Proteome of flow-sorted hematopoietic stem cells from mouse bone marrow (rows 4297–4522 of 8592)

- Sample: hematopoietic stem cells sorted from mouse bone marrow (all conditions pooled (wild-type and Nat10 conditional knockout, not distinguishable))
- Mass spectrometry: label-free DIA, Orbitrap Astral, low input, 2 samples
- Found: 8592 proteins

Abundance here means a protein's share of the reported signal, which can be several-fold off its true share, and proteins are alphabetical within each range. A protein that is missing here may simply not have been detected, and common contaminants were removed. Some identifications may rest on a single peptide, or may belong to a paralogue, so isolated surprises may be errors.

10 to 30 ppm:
gene	name
Aars2	Alanine--tRNA ligase, mitochondrial
Abcc4	ATP-binding cassette sub-family C member 4
Acap1	Arf-GAP with coiled-coil, ANK repeat and PH domain-containing protein 1
Ado	2-aminoethanethiol dioxygenase
Agt	Angiotensinogen
Akap1	A-kinase anchor protein 1, mitochondrial
Aldh1b1	Aldehyde dehydrogenase X, mitochondrial
Ankrd46	Ankyrin repeat domain-containing protein 46
Ap1s1	AP-1 complex subunit sigma-1A
Arhgap15	Rho GTPase-activating protein 15
Arhgap6	Rho GTPase-activating protein 6
Asap2	Arf-GAP with SH3 domain, ANK repeat and PH domain-containing protein 2
Atg2b	Autophagy-related protein 2 homolog B
Atpaf1	ATP synthase mitochondrial F1 complex assembly factor 1
Atxn10	Ataxin-10
Bcas3	BCAS3 microtubule associated cell migration factor
Bckdk	Branched-chain alpha-ketoacid dehydrogenase kinase
Borcs5	BLOC-1-related complex subunit 5
Brat1	Integrator complex assembly factor BRAT1
Brd1	Bromodomain-containing protein 1
C1galt1	Glycoprotein-N-acetylgalactosamine 3-beta-galactosyltransferase 1
C5ar1	C5a anaphylatoxin chemotactic receptor 1
Capn5	Calpain-5
Cav1	Caveolin-1
Cbll1	E3 ubiquitin-protein ligase Hakai
Cbr2	Carbonyl reductase [NADPH] 2
Ccdc127	Coiled-coil domain-containing protein 127
Ccdc6	Coiled-coil domain-containing protein 6
Cdc42bpg	Serine/threonine-protein kinase MRCK gamma
Cdh11	Cadherin-11
Cdk12	Cyclin-dependent kinase 12
Cdk5	Cyclin-dependent kinase 5
Cenpo	Centromere protein O
Cenpu	Centromere protein U
Cep250	Centrosome-associated protein CEP250
Cfl2	Cofilin-2
Chd7	Chromodomain-helicase-DNA-binding protein 7
Chmp7	Charged multivesicular body protein 7
Chtf18	Chromosome transmission fidelity protein 18 homolog
Ciapin1	Anamorsin
Cnot8	CCR4-NOT transcription complex subunit 8
Coro1c	Coronin-1C
Crlf2	Cytokine receptor-like factor 2
Cutc	Copper homeostasis protein cutC homolog
Dcp1a	mRNA-decapping enzyme 1A
Dcps	m7GpppX diphosphatase
Dcxr	L-xylulose reductase
Dennd10	DENN domain-containing protein 10
Dennd4b	DENN domain-containing protein 4B
Des	Desmin
Dnajc6	Auxilin
Dnm3	Dynamin-3
Dock9	Dedicator of cytokinesis protein 9
Dpp8	Dipeptidyl peptidase 8
Dpp9	Dipeptidyl peptidase 9
Dpy19l1	Protein C-mannosyl-transferase DPY19L1
Dusp12	Dual specificity protein phosphatase 12
Eif2d	Eukaryotic translation initiation factor 2D
Eipr1	EARP and GARP complex-interacting protein 1
Ell	RNA polymerase II elongation factor ELL
Ercc6l	DNA excision repair protein ERCC-6-like
F8	Coagulation factor VIII
Fahd1	Oxaloacetate tautomerase FAHD1, mitochondrial
Fam114a2	Protein FAM114A2
Fam177a1	Protein FAM177A1
Fars2	Phenylalanine--tRNA ligase, mitochondrial
Fastkd2	FAST kinase domain-containing protein 2, mitochondrial
Fbll1	RNA 2'-O-methyltransferase FBLL1
Fcho1	F-BAR domain only protein 1
Fdx2	Ferredoxin-2, mitochondrial
Fhip2a	FHF complex subunit HOOK interacting protein 2A
Fndc3b	Fibronectin type III domain-containing protein 3B
Foxc1	Forkhead box protein C1
Galt	Galactose-1-phosphate uridylyltransferase
Gata1	Erythroid transcription factor
Gbp3	Guanylate-binding protein 3
Gfi1b	Zinc finger protein Gfi-1b
Ggact	Gamma-glutamylaminecyclotransferase
Gnpat	Dihydroxyacetone phosphate acyltransferase
Gpatch1	G patch domain-containing protein 1
Gpatch4	G patch domain-containing protein 4
Gpi	Glucose-6-phosphate isomerase
Grcc10	Protein C10
Gsr	Glutathione reductase, mitochondrial
Gtf2h3	General transcription factor IIH subunit 3
Gtf2h4	General transcription factor IIH subunit 4
Hikeshi	Protein Hikeshi
Hirip3	HIRA-interacting protein 3
Hmgb4	High mobility group protein B4
Igfbp3	Insulin-like growth factor-binding protein 3
Isca1	Iron-sulfur cluster assembly 1 homolog, mitochondrial
Itih4	Inter alpha-trypsin inhibitor, heavy chain 4
Jak2	Tyrosine-protein kinase JAK2
Kat8	Histone acetyltransferase KAT8
Kdm2b	Lysine-specific demethylase 2B
Kdm5b	Lysine-specific demethylase 5B
Klhl9	Kelch-like protein 9
Lancl2	LanC-like protein 2
Lgalsl	Galectin-related protein
Lipt2	Octanoyl-[acyl-carrier-protein]:protein N-octanoyltransferase LIPT2, mitochondrial
Lrrc41	Leucine-rich repeat-containing protein 41
Ltn1	E3 ubiquitin-protein ligase listerin
Mars2	Methionine--tRNA ligase, mitochondrial
Med27	Mediator of RNA polymerase II transcription subunit 27
Med4	Mediator of RNA polymerase II transcription subunit 4
Mga	MAX gene-associated protein
Micu2	Calcium uptake protein 2, mitochondrial
Morc2a	ATPase MORC2A
Mospd2	Motile sperm domain-containing protein 2
Mpeg1	Macrophage-expressed gene 1 protein
Mrps35	Small ribosomal subunit protein mS35
Mtm1	Myotubularin
Mtr	Methionine synthase
Myct1	Myc target protein 1
Myd88	Myeloid differentiation primary response protein MyD88
Myo5b	Unconventional myosin-Vb
Ncapg2	Condensin-2 complex subunit G2
Nck2	Cytoplasmic protein NCK2
Ncoa2	Nuclear receptor coactivator 2
Nedd1	Protein NEDD1
Nfatc1	Nuclear factor of activated T-cells, cytoplasmic 1
Nfatc2	Nuclear factor of activated T-cells, cytoplasmic 2
Nmes1	Normal mucosa of esophagus-specific gene 1 protein
Noa1	Nitric oxide-associated protein 1
Nom1	Nucleolar MIF4G domain-containing protein 1
Nthl1	Endonuclease III-like protein 1
Nudcd3	NudC domain-containing protein 3
Nup42	Nucleoporin NUP42
Ocrl	Inositol polyphosphate 5-phosphatase OCRL
Orc4	Origin recognition complex subunit 4
Osbpl11	Oxysterol-binding protein-related protein 11
Pak1	Serine/threonine-protein kinase PAK 1
Pald1	Paladin
Parg	Poly(ADP-ribose) glycohydrolase
Pex5	Peroxisomal targeting signal 1 receptor
Pisd	Phosphatidylserine decarboxylase proenzyme, mitochondrial
Pitpnc1	Cytoplasmic phosphatidylinositol transfer protein 1
Pkn2	Serine/threonine-protein kinase N2
Plcb3	1-phosphatidylinositol 4,5-bisphosphate phosphodiesterase beta-3
Plin1	Perilipin-1
Pole4	DNA polymerase epsilon subunit 4
Polr2f	DNA-directed RNA polymerases I, II, and III subunit RPABC2
Pop5	Ribonuclease P/MRP protein subunit POP5
Ppt2	Lysosomal thioesterase PPT2
Prorsd1	Prolyl-tRNA synthetase associated domain-containing protein 1
Prr14	Proline-rich protein 14
Psma2	Proteasome subunit alpha type-2
Pstpip1	Proline-serine-threonine phosphatase-interacting protein 1
Pter	N-acetyltaurine hydrolase
Ptk2b	Protein-tyrosine kinase 2-beta
Q8C5K5	Uncharacterized protein CXorf38 homolog
Q91V76	Ester hydrolase C11orf54 homolog
Qsox2	Sulfhydryl oxidase 2
Rab23	Ras-related protein Rab-23
Rabggta	Geranylgeranyl transferase type-2 subunit alpha
Ralgapb	Ral GTPase-activating protein subunit beta
Rdh10	Retinol dehydrogenase 10
Rdh12	Retinol dehydrogenase 12
Rgs3	Regulator of G-protein signaling 3
Rheb	GTP-binding protein Rheb
Rictor	Rapamycin-insensitive companion of mTOR
Rint1	RAD50-interacting protein 1
Rnf214	RING finger protein 214
Rngtt	mRNA-capping enzyme
Rps5	Small ribosomal subunit protein uS7
Rps6kb2	Ribosomal protein S6 kinase beta-2
Rpusd2	Pseudouridylate synthase RPUSD2
Rrp1	Ribosomal RNA processing protein 1 homolog A
Samd1	Sterile alpha motif domain-containing protein 1
Sars2	Serine--tRNA ligase, mitochondrial
Sde2	Splicing regulator SDE2
Selenok	Selenoprotein K
Sephs2	Selenide, water dikinase 2
Setdb1	Histone-lysine N-methyltransferase SETDB1
Sft2d2	Vesicle transport protein SFT2B
Sh3bgrl2	SH3 domain-binding glutamic acid-rich-like protein 2
Sirpa	Tyrosine-protein phosphatase non-receptor type substrate 1
Slc12a4	Solute carrier family 12 member 4
Slc1a4	Neutral amino acid transporter A
Slc6a15	Sodium-dependent neutral amino acid transporter B(0)AT2
Smpd1	Sphingomyelin phosphodiesterase
Smug1	Single-strand selective monofunctional uracil DNA glycosylase
St3gal4	CMP-N-acetylneuraminate-beta-galactosamide-alpha-2,3-sialyltransferase 4
Stam	Signal transducing adapter molecule 1
Stard3nl	STARD3 N-terminal-like protein
Stard4	StAR-related lipid transfer protein 4
Stom	Stomatin
Syngr1	Synaptogyrin-1
Synrg	Synergin gamma
Tab1	TGF-beta-activated kinase 1 and MAP3K7-binding protein 1
Taf2	Transcription initiation factor TFIID subunit 2
Tbc1d13	TBC1 domain family member 13
Tbcel	Tubulin-specific chaperone cofactor E-like protein
Tcf20	Transcription factor 20
Tecpr1	Tectonin beta-propeller repeat-containing protein 1
Tfb1m	Dimethyladenosine transferase 1, mitochondrial
Thg1l	Probable tRNA(His) guanylyltransferase
Timmdc1	Complex I assembly factor TIMMDC1, mitochondrial
Tipin	TIMELESS-interacting protein
Tmem167a	Protein kish-A
Tmem40	Transmembrane protein 40
Tmub2	Transmembrane and ubiquitin-like domain-containing protein 2
Tnrc6b	Trinucleotide repeat-containing gene 6B protein
Tom1l2	TOM1-like protein 2
Tpcn1	Two pore calcium channel protein 1
Tpx2	Targeting protein for Xklp2
Trim30a	Tripartite motif-containing protein 30A
Trmu	Mitochondrial tRNA-specific 2-thiouridylase 1
Tspan14	Tetraspanin-14
Tubgcp4	Gamma-tubulin complex component 4
Tusc3	Dolichyl-diphosphooligosaccharide--protein glycosyltransferase subunit TUSC3
Tyms	Thymidylate synthase
Ugt1a7	UDP-glucuronosyltransferase 1A7
Uimc1	BRCA1-A complex subunit RAP80
Vps41	Vacuolar protein sorting-associated protein 41 homolog
Vps52	Vacuolar protein sorting-associated protein 52 homolog
Vtn	Vitronectin
Washc1	WASH complex subunit 1
Wasl	Actin nucleation-promoting factor WASL
Wdr55	WD repeat-containing protein 55
Xpo4	Exportin-4
Zdhhc20	Palmitoyltransferase ZDHHC20
Zfand1	AN1-type zinc finger protein 1
Zfp62	Zinc finger protein 62
Zftraf1	Zinc finger TRAF-type-containing protein 1
Znf2	Zinc finger protein 2